Title: Danio rerio dcn, Decorin

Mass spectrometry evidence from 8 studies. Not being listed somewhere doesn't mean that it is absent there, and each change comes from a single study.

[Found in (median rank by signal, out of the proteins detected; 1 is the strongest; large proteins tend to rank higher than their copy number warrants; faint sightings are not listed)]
  eye [rank 360 of 1700 (2 studies, 150 to 570)]
  larval trunk [rank 860 of 5700 (1 study)]
  atrium [rank 850 of 5300 (1 study)]
  larva [rank 940 of 3700 (2 studies, 820 to 1100)]
  ventricle [rank 1400 of 5000 (1 study)]
  testis [rank 680 of 1100 (1 study)]
  gastrointestinal tract [rank 1100 of 1700 (1 study)]